## Neurospora crassa yop-1 (Protein yop-1) [Q871R7]

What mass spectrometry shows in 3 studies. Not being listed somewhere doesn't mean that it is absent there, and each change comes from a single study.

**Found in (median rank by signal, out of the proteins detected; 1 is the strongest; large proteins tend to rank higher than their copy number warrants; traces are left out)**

- cultured cells — #740 of 3200 (2 studies, 560 to 910)
- mycelium — #1200 of 3600 (1 study)
- conidia — #1900 of 3600 (1 study)